Title: Mus musculus Runt-related transcription factor 1 (Runx1)

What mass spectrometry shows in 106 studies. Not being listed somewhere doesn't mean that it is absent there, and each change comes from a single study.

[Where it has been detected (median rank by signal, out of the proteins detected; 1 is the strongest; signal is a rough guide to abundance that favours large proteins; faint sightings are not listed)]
• blood basophils	no. 1000 of 3700 (1 study)
• thymus	no. 1500 of 7900 (2 studies, 1100 to 1900)
• bone marrow pro/pre-B cells	no. 1400 of 4200 (1 study)
• lineage-negative bone marrow cells	no. 1400 of 4000 (1 study)
• mast cells	no. 1900 of 6600 (1 study)
• T cells	no. 1800 of 5100 (2 studies, 1300 to 2300)
• naive CD4+ T cells	no. 1600 of 3800 (3 studies, 1000 to 2100)
• preMegE bone marrow progenitors	no. 1700 of 4200 (1 study)
• blood progenitor cells	no. 2500 of 8300 (1 study)
• spleen B cells	no. 2100 of 5900 (2 studies, 2100 to 2200)
• B cells	no. 2200 of 6000 (3 studies, 2000 to 5000)
• visceral adipose tissue	no. 2700 of 8700 (1 study)
• CD4+ T cells	no. 2500 of 7100 (7 studies, 1300 to 2800)
• dorsal root ganglion macrophages	no. 1300 of 1900 (1 study)
• γδT17 cells	no. 2400 of 6100 (1 study)
• muscle stem cells	no. 2500 of 6900 (1 study)
• primary myoblasts	no. 2200 of 5000 (2 studies, 1700 to 2700)
• bone marrow monocytes	no. 2000 of 4100 (1 study)
• muscle satellite cells	no. 1700 of 2700 (1 study)
• lymph node T cells	no. 2800 of 7000 (1 study)
• BMA3.1A7 cells	no. 2500 of 5500 (1 study)
• microglia	no. 2800 of 7000 (5 studies, 2300 to 4000)
• J774A.1 cells	no. 2700 of 5900 (1 study)
• bone marrow-derived macrophages	no. 2800 of 6300 (3 studies, 2700 to 4100)
• GT1-7 cells	no. 2300 of 4200 (1 study)
• kidney medullary cells	no. 2400 of 4200 (1 study)
• natural killer cells	no. 2500 of 4600 (1 study)
• Ba/F3 cells	no. 2700 of 5300 (2 studies, 2100 to 3200)
• spinal cord macrophages	no. 3400 of 8400 (1 study)
• Th2 cells	no. 3100 of 7100 (1 study)
• preCFU-E bone marrow progenitors	no. 2500 of 4400 (1 study)
• cultured microglia	no. 3200 of 7000 (1 study)
• bone marrow neutrophils	no. 2500 of 4200 (1 study)
• activated CD4+ T cells	no. 2700 of 4600 (2 studies)
• lung fibroblasts	no. 3300 of 7100 (1 study)
• AML cells	no. 2900 of 5600 (1 study)
• RAW264.7 cells	no. 2900 of 5300 (3 studies, 2600 to 3400)
• spinal cord neural stem cells	no. 3000 of 5400 (1 study)
• femur	no. 3200 of 6200 (1 study)
• pelvis	no. 3200 of 6100 (1 study)
• bone marrow inflammatory monocytes	no. 3400 of 6700 (1 study)
• activated B cells	no. 3700 of 7800 (2 studies, 3600 to 3700)
• BV-2 cells	no. 3300 of 6100 (2 studies, 3000 to 3600)
• forearm bone	no. 3400 of 6400 (1 study)
• CD8+ T cells	no. 3500 of 6800 (2 studies, 2800 to 4200)
• Hoxb8-derived neutrophils	no. 2700 of 3900 (1 study)
• marginal zone B cells	no. 3000 of 4900 (1 study)
• splenic marginal zone B cells	no. 3000 of 4900 (1 study)
• T-cell blasts	no. 2900 of 4100 (1 study)
• IMG microglial cells	no. 3900 of 7700 (2 studies, 3900 to 4000)
• MutuDC cells	no. 3600 of 6400 (1 study)
• immortalized bone marrow-derived macrophages	no. 3200 of 5100 (3 studies, 2500 to 3500)
• embryonic fibroblasts	no. 4100 of 7700 (3 studies, 3900 to 5900)
• small cell lung cancer cells	no. 3700 of 5700 (1 study)
• spleen	no. 4400 of 8200 (4 studies, 3200 to 5900)
• hematopoietic progenitor cells	no. 4100 of 6600 (1 study)
• preosteoclasts	no. 3800 of 5600 (1 study)
• lung adenocarcinoma cells	no. 3800 of 5500 (1 study)
• NIH-3T3 cells	no. 4200 of 6800 (1 study)
• splenic red pulp macrophages	no. 4100 of 6400 (1 study)
• tenocytes	no. 4300 of 6200 (1 study)
• peritoneal macrophages	no. 4600 of 6800 (1 study)
• C2C12 cells	no. 4800 of 7200 (1 study)
• B16-F10 cells	no. 5000 of 7400 (1 study)
• fibroblasts	no. 5200 of 7900 (1 study)
• lung	no. 6800 of 9700 (1 study)

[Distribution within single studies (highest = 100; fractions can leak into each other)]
• microglia 100, cultured microglia 60, BV-2 cells 8

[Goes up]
• splenic follicular B cells from mice, sorted and activated in culture with anti-IgM and IL-4 for 24 h; Myc knockout vs control: 2.6× (n=3)
• mouse Ba/F3 cells expressing FLT3-ITD with the insertion in the juxtamembrane domain; quizartinib (24 h) vs untreated: 2.5× (n=4)
• mouse Ba/F3 cells expressing FLT3-ITD with the insertion in the tyrosine kinase domain; quizartinib (24 h) vs untreated: 1.8× (n=4)
• CD8 T cells from spleen of mice; Ant2 knockout vs wild type: 1.7× (n=5)
• decellularized extracellular matrix of colon from mice; DSS colitis day 80 vs healthy: 2.7× (n=5)
• EpCAM+ colonic epithelial cells sorted from distal colon of C57BL/6 mice; wild-type C. rodentium-attached cells (6 dpi) vs uninfected: 1.4× (n=3)
• mouse embryonic fibroblasts and early iPSC colonies during reprogramming with Yamanaka factors; CYLD-deficient vs wild-type, day 3 of reprogramming: 1.5× (n=3)
• mouse embryonic fibroblasts and early iPSC colonies during reprogramming with Yamanaka factors; CYLD-deficient vs wild-type, day 4 of reprogramming: 2.2× (n=3)
• mouse embryonic fibroblasts and early iPSC colonies during reprogramming with Yamanaka factors; day 3 vs day 0 of reprogramming, CYLD-deficient: 2× (n=3)
• neutrophils differentiated from mouse Hoxb8 cells for 4 days vs mouse Hoxb8 cell-derived progenitors, before differentiation; day 4 neutrophils vs day 0 progenitors, control cells: 1.5× (n=3)
• mouse embryonic fibroblast (MEF) cells; osmotic stress (sucrose 450 mosm/L, 24 h) vs control medium, both mock transfected: 1.6× (n=5)
• mouse embryonic fibroblast (MEF) cells; osmotic stress (sucrose 450 mosm/L, 24 h) vs control medium, both Bpgm knockdown: 1.9× (n=5)
• allograft tumors of mouse melanoma cells grown in C57BL/6 mice; Ndufs4 knockout vs non-targeting control: 1.3× (n=4)
• CD11b-positive microglia isolated from cerebrum of mice; APP NL-G-F knock-in vs wild type, 12 months old: 1.6× (n=3)
• right ventricle of mice; Pkp2 conditional knockout vs control: 1.4× (n=5)
• spleen of C57BL/6J mice; 4 weeks vs 1 week of age: 1.6× (n=10)

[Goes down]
• primary B cells from mouse lymph nodes, activated in culture; LPS + IL-4 stimulation vs naive: 3× (n=3)
• primary B cells from mouse lymph nodes; activated vs naive: 2.7× (n=3)
• CD19+ B cells sorted from lymph nodes of adult C57BL/6 mice; LPS and IL-4 (24 h) vs naive: 2.2× (n=3)
• B cells purified from lymph nodes of adult C57BL/6 mice; anti-CD40 (40 h) vs naive: 1.9× (n=3)
• B cells purified from lymph nodes of adult C57BL/6 mice; anti-CD40 + IL-4 (40 h) vs naive: 2.8× (n=3)
• B cells purified from lymph nodes of adult C57BL/6 mice; anti-IgM (40 h) vs naive: 2.6× (n=3)
• B cells purified from lymph nodes of adult C57BL/6 mice; anti-IgM + anti-CD40 (40 h) vs naive: 2.9× (n=3); this study has 2 more such comparisons
• membrane fraction of bone marrow cells from INR leukemic mice co-cultured with bone marrow endothelial cells; Compound 27 Elovl1 inhibitor (7 days) vs vehicle: quantified only in 7 d vehicle (n=3)
• primary CD4+ T cells from mice transduced with an empty vector; CD3/CD28 activation for 48 h vs non-stimulated, empty vector: 1.7× (n=4)
• CD8+ T cells from wild-type mice; CD3/CD28 stimulation for 48 h vs not stimulated, Foxk1 knockout: 3.5× (n=4)
• J774.2 mouse macrophage cells; Mycobacterium tuberculosis infection (MOI 5, 24 h) vs uninfected: 1.5× (n=3)
• Lin-negative leukemia stem cells sorted from spleens of leukemic mice; Slc6a6 (TauT) knockout vs wild type: 2× (n=5)
• macrophages differentiated in culture from mouse Hoxb8 progenitors with M-CSF; poly(I:C) (10 µg/ml, 24 h) vs untrained: 2.2× (n=4)
• mouse MH22a hepatoma cells; tirapazamine-resistant subline (kept in 5 µM tirapazamine) vs parental line: 2.4× (n=3)
• naive CD4+ T cells purified from spleens of mice; 24 h activation with anti-CD3/CD28 vs resting, young mice: 1.8× (n=3)
• mouse RAW264.7 macrophage cell line; IFN-γ and LPS (24 h) vs untreated: 7.7× (n=3, technical repeats)
• RAW264.7-Dox-Cas9 mouse macrophage cells with Cas9 induced by doxycycline; LPS vs untreated, in ROSA control knockout cells: 1.6× (n=3)
• subcutaneous white adipose tissue of male C57BL/6J mice; cold (5 °C) vs thermoneutral (30 °C), 3 weeks: 1.9× (n=5)
• murine T cells; IRE1 knockout vs wild type: 1.5× (n=3)

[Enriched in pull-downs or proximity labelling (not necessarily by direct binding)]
• BCR-ABL1 transformed mouse pre-B leukemia cells expressing Ikzf1 and Ikzf3 (non-targeting control CRISPR), anti-beta-catenin pull-downs vs BCR-ABL1 transformed mouse pre-B leukemia cells expressing Ikzf1 and Ikzf3 (non-targeting control CRISPR), anti-IgG control pull-downs; anti-beta-catenin pull-down vs IgG control pull-down, in wild-type cells: quantified only in WT beta-catenin IP (n=3)
• BCR-ABL1 transformed mouse pre-B leukemia cells with Ikzf1 and Ikzf3 dual CRISPR knockout, anti-beta-catenin pull-downs vs BCR-ABL1 transformed mouse pre-B leukemia cells with Ikzf1 and Ikzf3 dual CRISPR knockout, anti-IgG control pull-downs; anti-beta-catenin pull-down vs IgG control pull-down, in Ikzf1/Ikzf3 knockout cells: quantified only in KO beta-catenin IP (n=3)
• immunoprecipitates from BCR-ABL1-transformed mouse pre-B leukemia cells with inducible beta-catenin stabilization; anti-beta-catenin pull-down vs control IgG: quantified only in beta-catenin IP (n=3)
• anti-FLAG pull-downs from conditionally immortalized mouse podocytes (hsMPs) expressing 3XFLAG-tagged protein; 3XFLAG-TAZ pull-down vs 3XFLAG-Ruby pull-down: quantified only in TAZ bait (n=5)

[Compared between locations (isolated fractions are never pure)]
• Mus musculus; pDC vs cDC1: 2.6× lower (n=4)
• Mus musculus; pDC vs cDC2: 1.9× lower (n=4)
• Mus musculus; preCFU-E vs preMegE, both wild type: 2.2× lower (n=3)

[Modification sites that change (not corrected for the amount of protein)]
• S21 phosphorylation (Q03347): mouse Ba/F3 pro-B cells expressing JAK2; JAK2 V617F vs wild-type JAK2, both untreated: 1.5× lower (n=4)
• S21 phosphorylation (Q03347): mouse Ba/F3 pro-B cells expressing JAK2; EPO vs untreated, wild-type JAK2: 2.3× lower (n=4)
• S21 phosphorylation (Q03347): mouse Ba/F3 pro-B cells expressing JAK2; ruxolitinib and EPO vs EPO alone, wild-type JAK2: 2.1× higher (n=4)
• S21 phosphorylation (Q03347): mouse Ba/F3 cells expressing FLT3-ITD with the insertion in the juxtamembrane domain; quizartinib (24 h) vs untreated: 1.7× higher (n=4)
• S21 phosphorylation (Q03347): ULK1/ULK2 double knockout mouse embryonic fibroblasts; HBSS starvation (1 h) vs fed DMEM, in ULK1-re-expressing cells: 2× lower (n=5)
• S212 phosphorylation (Q03347): mouse 3T3-L1 adipocytes differentiated in culture; dexamethasone vs untreated, both insulin-stimulated: 3.2× lower (n=4)
• S212 phosphorylation (Q03347): mouse 3T3-L1 adipocytes differentiated in culture; TNF vs untreated, both insulin-stimulated: 2.1× higher (n=4)
• S212 phosphorylation (Q03347): mouse 3T3-L1 adipocytes differentiated in culture; dexamethasone vs untreated, both unstimulated: 3.1× lower (n=4)
• S212 phosphorylation (Q03347): mouse 3T3-L1 adipocytes differentiated in culture; TNF vs untreated, both unstimulated: 2.7× higher (n=4)
• S212 phosphorylation (Q03347): mouse 3T3-L1 adipocytes differentiated in culture; antimycin A vs untreated, both unstimulated: 2.1× lower (n=4)
• S212 phosphorylation (Q03347): mouse Ba/F3 cells expressing FLT3-ITD with the insertion in the juxtamembrane domain; quizartinib (24 h) vs untreated: 2.5× higher (n=4)
• S212 phosphorylation (Q03347): ULK1/ULK2 double knockout mouse embryonic fibroblasts; HBSS starvation (1 h) vs fed DMEM, in ULK1-re-expressing cells: 1.9× lower (n=5)
• S212 phosphorylation (Q03347): quiescent primary lung fibroblasts from mice, grown to confluence in culture; 32 °C vs 37 °C, both in 350 mOsm/l medium: 1.4× higher (n=2)
• S249 phosphorylation (Q03347): mouse NMuMG mammary epithelial cells stably expressing the indicated construct; Fgfr2 lacking exon 18 fused to Bicc1 vs full-length Fgfr2 fused to Bicc1: 2.3× lower (n=3)
• S276 phosphorylation (Q03347): mouse NMuMG mammary epithelial cells stably expressing the indicated construct; Fgfr2 lacking exon 18 overexpression vs GFP: 2.1× higher (n=4)
• S276 phosphorylation (Q03347): mouse NMuMG mammary epithelial cells stably expressing the indicated construct; Fgfr2 lacking exon 18 vs full-length Fgfr2: 1.9× higher (n=4)
• T14 phosphorylation (Q03347): mouse Ba/F3 pro-B cells expressing JAK2; JAK2 V617F vs wild-type JAK2, both untreated: 1.6× lower (n=4)
• T14 phosphorylation (Q03347): mouse Ba/F3 pro-B cells expressing JAK2; EPO vs untreated, wild-type JAK2: 2.2× lower (n=4)
• T14 phosphorylation (Q03347): mouse Ba/F3 pro-B cells expressing JAK2; ruxolitinib and EPO vs EPO alone, wild-type JAK2: 2.4× higher (n=4)
• T14 phosphorylation (Q03347): mouse Ba/F3 cells expressing FLT3-ITD with the insertion in the juxtamembrane domain; quizartinib (24 h) vs untreated: 2× higher (n=4)
• T14 phosphorylation (Q03347): ULK1/ULK2 double knockout mouse embryonic fibroblasts; HBSS starvation (1 h) vs fed DMEM, in ULK1-re-expressing cells: 1.8× lower (n=5)
• T219 phosphorylation (Q03347): mouse Ba/F3 pro-B cells expressing JAK2; JAK2 V617F vs wild-type JAK2, both untreated: 1.5× higher (n=4)